Ceramide very long chain fatty acid hydroxylase (CTHT_0006950) in Chaetomium thermophilum

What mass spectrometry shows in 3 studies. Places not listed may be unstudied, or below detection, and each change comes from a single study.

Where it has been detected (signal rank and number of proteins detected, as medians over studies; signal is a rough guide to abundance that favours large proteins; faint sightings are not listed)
- cultured cells — no. 1400 of 5000 (1 study)
- mycelium — no. 2500 of 3700 (1 study)

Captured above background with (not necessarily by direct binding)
- anti-FLAG pull-downs from Chaetomium thermophilum membranes; SND3-TwinStrep/CCDC47-FLAG pull-down vs wild-type control pull-down: quantified only in SND3/CCDC47 IP (n=4)